Title: Cd300a CMRF35-like molecule 8 in Mus musculus [Q6SJQ0]

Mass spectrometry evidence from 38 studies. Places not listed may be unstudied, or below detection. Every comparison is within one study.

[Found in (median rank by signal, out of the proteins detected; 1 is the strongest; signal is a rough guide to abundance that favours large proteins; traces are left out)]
bone marrow inflammatory monocytes: #1200 of 6700 (1 study)
spinal cord macrophages: #1800 of 8400 (1 study)
splenic red pulp macrophages: #1800 of 6400 (1 study)
mast cells: #2000 of 6600 (1 study)
IMG microglial cells: #2400 of 7700 (2 studies, 2000 to 2900)
immortalized bone marrow-derived macrophages: #2300 of 5700 (2 studies, 2100 to 2600)
cultured microglia: #2800 of 7000 (1 study)
RAW264.7 cells: #2700 of 6200 (1 study)
microglia: #3100 of 6800 (4 studies, 2600 to 6700)
gonadal white adipocytes: #3300 of 7600 (1 study)
bone marrow-derived macrophages: #3000 of 6200 (5 studies, 1300 to 4100)
BV-2 cells: #3300 of 7100 (2 studies, 2700 to 3900)
blood myeloid cells: #3100 of 6000 (1 study)
liver-recruited macrophages: #2800 of 4600 (1 study)
liver: #3900 of 7300 (2 studies, 1700 to 6200)
spleen: #4300 of 8500 (4 studies, 4100 to 5900)
femur: #4100 of 6200 (1 study)
peritoneal macrophages: #4400 of 6800 (1 study)
forearm bone: #4300 of 6400 (1 study)
pelvis: #4200 of 6100 (1 study)
CD8+ T cells: #5300 of 7700 (1 study)

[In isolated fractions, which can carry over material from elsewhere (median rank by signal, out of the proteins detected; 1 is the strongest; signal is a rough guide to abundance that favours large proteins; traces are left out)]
M1 myeloid leukemia cells, cell surface: #200 of 990 (1 study)
bone marrow-derived macrophages, phagosomes: #370 of 2100 (1 study)
bone marrow, membranes: #1400 of 8500 (1 study)

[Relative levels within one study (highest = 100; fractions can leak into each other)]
BV-2 cells 100, cultured microglia 78, microglia 9

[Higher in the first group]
cytoplasmic fraction of bone marrow cells from INR leukemic mice co-cultured with bone marrow endothelial cells | Compound 27 Elovl1 inhibitor (5 days) vs vehicle | 2x (n=3)
medium conditioned for 24 h by gonadal white adipose tissue adipocytes from high-fat-diet-fed mice | medium from Atg7 knockout adipocytes vs medium from wild type adipocytes, both on high-fat diet | 2.5x (n=4)
liver of mice | CDAHFD vs regular chow | 3x (n=6)
cultured primary mouse mast cells | IL-4 vs untreated | 2.7x (n=4)
cultured primary mouse mast cells | IgE and IL-4 vs untreated | 2.6x (n=4)
cultured primary mouse mast cells | IL-4 and IL-33 vs untreated | 3.8x (n=4)
cultured primary mouse mast cells | IgE, IL-4 and IL-33 vs untreated | 3.1x (n=4)
right ventricle of mice | Pkp2 conditional knockout vs control | 1.7x (n=5)
spleen of C57BL/6J mice | 4 weeks vs 1 week of age | 3.4x (n=10)
visceral white adipose tissue of adult male C57BL/6 mice | high-fat diet vs control diet | quantified only in HFD (n=6)
visceral white adipose tissue of adult male C57BL/6 mice | high-fat diet in low responders vs control diet | quantified only in HFD low responders (n=6)

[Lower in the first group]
bone marrow-derived macrophages from mice | LPS (24 h) vs untreated, wild type | 4x (n=3)
bone marrow-derived macrophages differentiated in vitro with M-CSF from C57BL/6J mice | LPS (10 ng/ml, 24 h) vs untreated | 1.8x (n=4)
immortalized adult-derived mouse microglial (IMG) cells | LPS (24 h) vs untreated, in wild type cells | 1.5x (n=3)
immortalized adult-derived mouse microglial (IMG) cells | LPS (24 h) vs untreated, in Kdm5b knockout cells | 2x (n=3)
immortalized bone-marrow-derived macrophages from mice | Pam3CSK4 (100 ng/mL, 6 h) vs untreated | 2.4x (n=3)
immortalized bone-marrow-derived macrophages from mice | Pam3CSK4 priming then transfected Kdo2-lipid A vs untreated | 2x (n=3)
CD11b-positive microglia isolated from cerebrum of mice | APP NL-G-F knock-in vs wild type, 12 months old | 1.7x (n=3)